## Protein content of the left atrium in horses with tachypacing-induced atrial fibrillation (rows 1–312 of 2498)

Horses are one of the few animals that develop atrial fibrillation spontaneously, and their large hearts make them a useful model of the human disease. Here, horses were fitted with pacemakers that rapidly paced the atria until fibrillation became self-sustaining. Left atrial tissue was taken after four months of the disease from animals that received no drug treatment, and the homogenized tissue was analysed by label-free mass spectrometry.

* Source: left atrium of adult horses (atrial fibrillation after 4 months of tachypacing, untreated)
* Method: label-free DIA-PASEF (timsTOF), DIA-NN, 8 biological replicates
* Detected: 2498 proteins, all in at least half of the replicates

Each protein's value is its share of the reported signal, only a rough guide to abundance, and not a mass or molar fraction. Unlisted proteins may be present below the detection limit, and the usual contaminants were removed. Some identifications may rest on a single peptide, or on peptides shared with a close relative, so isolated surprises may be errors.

gene name,protein,amount (%)
MB,,2.7
MDH1,,2.3
CKM,,2.1
CYCS,,1.8
GAPDH,,1.8
ATP5F1B,,1.7
COX4I1,,1.6
PRDX2,,1.6
ALB,,1.5
TPI1,,1.5
CRYAB,,1.3
ATP5F1A,,1.3
PYGB,,1.2
GOT1,,1
MYL7,,0.93
PGAM2,,0.93
HBA,,0.92
ACO2,,0.91
IGHM,,0.87
ENO3,,0.81
PGK1,,0.79
SPI2,,0.75
ANXA6,,0.75
LDHB,,0.74
FHL1,,0.73
HSPB1,,0.73
MDH2,,0.72
ALDOA,,0.71
HBB,,0.69
MYL4,,0.66
NDUFA4,,0.65
CS,,0.6
GOT2,,0.58
GLO1,,0.57
SUCLG1,,0.56
SRL,,0.55
ACAA2,,0.54
DPYSL2,,0.54
IDH2,,0.5
LGALS1,,0.5
HBA2,,0.48
MYBPC3,,0.48
PFKM,,0.45
PKM,,0.44
SERPINC1,,0.44
ATP5PD,,0.43
CYC1,,0.43
SLC25A4,,0.43
PRDX6,,0.42
NIPSNAP2,,0.42
SOD2,,0.4
GLNB2,,0.39
DLD,,0.38
FLNC,,0.36
LOC100067869,Peptidase S1 domain-containing protein,0.35
COX7A1,,0.34
A1BG,,0.32
FABP3,,0.32
LOC111767815,,0.31
ETFB,,0.31
VDAC1,,0.31
HSPB6,,0.3
UQCRFS1,,0.3
CSRP3,,0.3
AKR1B1,,0.3
COX5B,,0.29
PDHB,,0.29
NDUFS3,,0.28
CYP2U1,,0.28
PRDX3,,0.27
AHSG,,0.27
ECHS1,,0.27
HADHB,,0.27
ACSS1,,0.27
CKB,,0.26
PEBP1,,0.26
HSPD1,,0.26
ADIPOQ,,0.25
TNNT2,,0.25
SOD1,,0.25
TXN,,0.25
LOC100050685,Carboxylic ester hydrolase,0.25
APOA1,,0.25
ACADM,,0.24
DLST,,0.24
SLC25A3,,0.24
CAVIN1,,0.24
UQCRC2,,0.24
HSPA8,,0.23
GPI,,0.23
NDUFS1,,0.23
TNNC1,,0.23
FH,,0.22
CYCT,,0.22
PAN3,,0.22
ALDH1A1,,0.22
PDHA1,,0.21
SUCLG2,,0.21
OGDH,,0.21
ACADVL,,0.2
NDUFA9,,0.2
SDHB,,0.2
PPIA,,0.2
ATP5PB,,0.2
IDH3A,,0.2
HSPA9,,0.2
LDB3,,0.19
GC,,0.19
TPM2,,0.19
HSPA2,,0.19
DBI,,0.18
SIRT5,,0.18
HSPA1A,,0.17
ATP5F1C,,0.17
SDHA,,0.17
TUFM,,0.16
NDUFV2,,0.16
MAMDC4,,0.16
ATP5PO,,0.16
CAT,,0.16
NDUFA6,,0.16
ALDH6A1,,0.16
ALDH2,,0.15
LUM,,0.15
AHNAK,,0.15
NNT,,0.15
MYH6,,0.15
NDUFS6,,0.15
DNPEP,,0.15
GBE1,,0.15
A2M,,0.15
AGL,,0.15
DCN,,0.15
HRG,,0.15
FBN1,,0.15
GLUD1,,0.14
TNNI3,,0.14
NDUFS2,,0.14
ETFA,,0.14
ANXA2,,0.14
ANXA5,,0.14
CKMT2,,0.14
NDUFV1,,0.13
HSPB2,,0.13
FGA,,0.13
HYDIN,,0.13
ATP2A2,,0.13
PRDX5,,0.13
VDAC2,,0.12
CDV3,,0.12
PGM1,,0.12
WARS1,,0.12
LDHA,,0.12
NDUFA7,,0.12
PARK7,,0.12
ESD,,0.12
TUBB4B,,0.12
PDLIM1,,0.12
HINT1,,0.12
GYG1,,0.12
DES,,0.12
GSN,,0.11
HADHA,,0.11
CFL2,,0.11
COX5A,,0.11
ENY2,,0.11
CP,,0.11
IMMT,,0.11
NDUFC2,,0.11
AMBP,,0.11
AIFM1,,0.11
HINT2,,0.11
MYOM2,,0.11
NDUFB7,,0.1
GPD1,,0.1
FKBP3,,0.1
TAGLN,,0.1
DDT,,0.1
LOC100067608,DExD/H-box helicase 60,0.1
NAXE,,0.1
UCHL1,,0.1
CFL1,,0.1
SELENBP1,,0.1
UGP2,,0.1
MRPS36,,0.1
CAST,,0.098
DLAT,,0.097
PRDX4,,0.095
TRIM26,,0.094
F2,,0.094
MT-CO2,,0.094
EEF2,,0.093
ME3,,0.093
HPX,,0.092
EEF1G,,0.092
FHL2,,0.091
SUCLA2,,0.09
PPA1,,0.089
GSTO1,,0.088
HIBCH,,0.087
ATP5IF1,,0.087
MFAP5,,0.086
CA2,,0.086
CA1,,0.085
FLNA,,0.085
HPRT1,,0.084
VIM,,0.084
PFN1,,0.084
CSRP1,,0.084
FABP4,,0.084
EHD2,,0.083
HNRNPA2B1,,0.082
NDUFB4,,0.082
OGN,,0.081
SOD3,,0.081
PFKP,,0.081
NPEPPS,,0.08
CRYZ,,0.079
PYGM,,0.079
HSPA5,,0.079
GSTA4,,0.079
OXCT1,,0.078
SMPX,,0.077
ENO1,,0.077
PRELP,,0.076
VCL,,0.076
PDIA3,,0.076
SERPINB1,,0.076
GDI1,,0.076
TAGLN2,,0.076
NELL2,,0.075
YJEFN3,,0.074
FGG,,0.074
NDUFB3,,0.074
THAP4,,0.074
LAP3,,0.073
TXNDC17,,0.072
FABP5,,0.071
MAP4K5,,0.071
ANXA3,,0.071
C3,,0.071
ELOC,,0.07
VDAC3,,0.07
PPA2,,0.07
FBLN5,,0.07
IVD,,0.069
STIP1,,0.069
ACTBL2,,0.069
PLS3,,0.069
TALDO1,,0.068
GCSH,,0.068
NDUFS7,,0.068
NPPA,,0.066
ATP5MK,,0.066
ACO1,,0.065
MYL6,,0.065
PRDX1,,0.064
NDUFA12,,0.064
NDUFB5,,0.061
CPT2,,0.061
AHCY,,0.061
CISD1,,0.06
IARS2,,0.06
LOC100058329,,0.06
OPLAH,,0.06
NDUFB10,,0.059
RAC1,,0.059
BDH1,,0.059
AK1,,0.058
PLG,,0.058
FETUB,,0.058
PCYT2,,0.057
DECR1,,0.057
DPYSL3,,0.057
RAD23A,,0.057
CRAT,,0.057
GPD1L,,0.056
LDHD,,0.056
HSP90AA1,,0.056
LOC100059533,,0.055
LOC100068926,Globin B1,0.055
HMGB1,,0.055
GYS1,,0.055
HAGH,,0.055
NDUFA10,,0.055
PGM5,,0.055
ANXA7,,0.054
TGM2,,0.054
CUTA,,0.054
PGD,,0.054
SMC1A,,0.054
NDUFS4,,0.053
HOGA1,,0.053
PCMT1,,0.053
ALDH7A1,,0.053
ITIH4,,0.053
ISOC1,,0.053
ECM1,,0.052
YWHAE,,0.052
KLHL41,,0.052
AASS,,0.052
WDR1,,0.052
IMPA1,,0.051
CLEC3B,,0.051
MSN,,0.051
ENO2,,0.051
ACAT1,,0.05
ILF3,,0.05
CALU,,0.05
BLVRB,,0.05
ADH5,,0.05
ZYX,,0.05

The most abundant proteins are typical of working heart muscle: myoglobin, muscle creatine kinase, glycolytic enzymes and many mitochondrial respiratory-chain and citric-acid-cycle proteins such as ATP synthase subunits, cytochrome c and COX4I1. The myosin light chains MYL7 and MYL4 mark atrial myocardium. Haemoglobin, albumin and immunoglobulin come from blood held in the tissue.